# Gallus gallus Gap junction alpha-1 protein (GJA1)

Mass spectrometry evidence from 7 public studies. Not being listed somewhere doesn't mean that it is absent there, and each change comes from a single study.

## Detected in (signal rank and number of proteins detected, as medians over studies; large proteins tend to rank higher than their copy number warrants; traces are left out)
upper beak epithelium	#58 of 1500 (1 study)
egg tooth	#66 of 1400 (1 study)
chondrogenic micromass culture	#2300 of 5900 (1 study)
embryonic fibroblasts	#1500 of 2300 (1 study)
brain	#3100 of 6300 (1 study)
midbrain	#3700 of 5800 (1 study)

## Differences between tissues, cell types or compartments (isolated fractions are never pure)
Gallus gallus embryo cells; migrasomes (collagen) vs cell body: 1.7-fold higher (n=3)

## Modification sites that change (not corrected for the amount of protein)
S305 phosphorylation (P14154): chicken embryos (blastoderm); 4 h incubation at 37.8 °C vs diapause: 1.5-fold lower (n=3)
S324+T325 phosphorylation (P14154): chicken embryos (blastoderm); 4 h incubation at 37.8 °C vs diapause: 1.5-fold lower (n=3)
S364 phosphorylation (P14154): chicken embryos (blastoderm); cold storage at 16 °C for 1 day vs fresh: 1.4-fold higher (n=3)
S364 phosphorylation (P14154): chicken embryos (blastoderm); diapause (cold storage at 16 °C for about a week) vs fresh: 1.9-fold higher (n=3)
S364 phosphorylation (P14154): chicken embryos (blastoderm); 4 h incubation at 37.8 °C vs diapause: 2-fold lower (n=3)